# Zea mays ZEAMMB73_Zm00001d004123, Lactoylglutathione lyase

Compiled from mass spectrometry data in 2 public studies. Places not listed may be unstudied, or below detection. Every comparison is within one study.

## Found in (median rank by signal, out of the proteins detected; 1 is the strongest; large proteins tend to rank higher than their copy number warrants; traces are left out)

- leaf: no. 1000 of 1700 (1 study)
- root: no. 1300 of 2200 (1 study)

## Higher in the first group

- water stress vs well-watered, in leaves of drought-sensitive popcorn inbred line L61 (Zea mays var. everta): quantified only in sensitive stressed (n=3)
- water stress vs well-watered, in leaves of drought-tolerant popcorn inbred line L71 (Zea mays var. everta): 1.7x (n=3)